**Rattus norvegicus Formin-binding protein 1 (Fnbp1) [Q8R511]**

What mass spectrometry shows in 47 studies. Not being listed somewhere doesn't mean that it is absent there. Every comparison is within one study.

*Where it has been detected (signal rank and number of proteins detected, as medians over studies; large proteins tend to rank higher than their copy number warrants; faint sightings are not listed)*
lateral septum — no. 540 of 3800 (1 study)
spinal cord — no. 1200 of 5500 (4 studies, 540 to 2500)
nucleus accumbens — no. 1300 of 5900 (2 studies, 860 to 1700)
trigeminal ganglion — no. 1100 of 4800 (1 study)
right atrium — no. 1300 of 5700 (1 study)
neurointermediate lobe of pituitary — no. 1500 of 7400 (2 studies, 1200 to 1800)
right ventricle — no. 1400 of 5300 (1 study)
NR8383 cells — no. 1500 of 6000 (1 study)
cerebellar white matter — no. 1400 of 4900 (1 study)
cerebellum molecular layer — no. 1400 of 5100 (1 study)
left atrium — no. 1500 of 5600 (1 study)
medial prefrontal cortex — no. 1400 of 4500 (1 study)
left ventricle — no. 1500 of 5400 (1 study)
spleen — no. 1100 of 2600 (1 study)
thymus — no. 1400 of 3800 (1 study)
neocortex — no. 1300 of 3300 (1 study)
hippocampus — no. 1600 of 4600 (8 studies, middle half 1200 to 2100)
PC12 cells — no. 1100 of 1900 (1 study)
frontal cortex — no. 1900 of 5800 (2 studies, 940 to 2900)
medial amygdala — no. 2000 of 4500 (1 study)
brain — no. 1800 of 3500 (5 studies, 1500 to 2500)
lung — no. 2300 of 5100 (3 studies, 1800 to 2600)
heart — no. 2600 of 6400 (3 studies, 1200 to 2900)
cardiomyocytes — no. 2200 of 4700 (2 studies, 2100 to 2300)
heart primordium — no. 3200 of 7200 (1 study)
cultured neuronal cells — no. 3200 of 6300 (1 study)
primitive heart tube — no. 3500 of 7100 (1 study)
R28 cells — no. 2900 of 4200 (1 study)
cortical neurons — no. 3000 of 4700 (1 study)
kidney — no. 4000 of 7600 (2 studies, 3300 to 4600)
INS-1 cells — no. 3300 of 5000 (1 study)
glomerulus — no. 3700 of 6200 (1 study)
bone marrow mesenchymal stromal cells — no. 4300 of 7300 (1 study)
INS-1E cells — no. 5300 of 10000 (1 study)

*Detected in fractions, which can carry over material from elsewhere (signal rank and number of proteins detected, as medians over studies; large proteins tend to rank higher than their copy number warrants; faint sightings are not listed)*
frontal cortex, synaptosomes — no. 890 of 6700 (1 study)

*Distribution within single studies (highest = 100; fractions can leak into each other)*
fractions of INS-1E cells: cytoplasm 100, whole 23, nucleus 4, membranes 3

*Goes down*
angiotumoroids of primary rat breast tumor cells co-cultured with adipose-derived microvascular fragments in low-attachment culture vs spheroids of primary rat breast tumor cells grown in low-attachment culture; angiotumoroid (tumor cells plus microvascular fragments) vs tumor cell spheroid: 2× (n=4)
angiotumoroids of primary rat breast tumor cells co-cultured with adipose-derived microvascular fragments in low-attachment culture vs spheroids of rat adipose-derived microvascular fragments grown in low-attachment culture; angiotumoroid (tumor cells plus microvascular fragments) vs microvascular fragment spheroid: 2.2× (n=4)

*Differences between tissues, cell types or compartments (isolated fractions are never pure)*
Rattus norvegicus INS-1E cells; cytoplasm vs total lysate: 3.2× higher (n=3)
Rattus norvegicus INS-1E cells; membrane fraction vs total lysate: 9.5× lower (n=3)
Rattus norvegicus INS-1E cells; nucleus vs total lysate: 5.9× lower (n=3)
Rattus norvegicus; lung vs kidney: 1.7× higher (n=4)

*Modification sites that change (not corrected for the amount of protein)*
S299 phosphorylation (Q8R511): differentiated rat L6 myotubes; hyperosmotic stress vs untreated: 2.9× lower (n=3)